# Gossypium hirsutum LOC107934105 40S ribosomal protein S16-like

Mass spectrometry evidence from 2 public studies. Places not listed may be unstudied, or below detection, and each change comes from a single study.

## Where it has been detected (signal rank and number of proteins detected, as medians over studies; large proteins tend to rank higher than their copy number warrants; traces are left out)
• mature pollen  #1000 of 4400 (1 study)
• pollen  #510 of 810 (1 study)
• pollen, binucleate microspore stage  #2000 of 4500 (1 study)
• pollen, tetrad stage  #2700 of 4400 (1 study)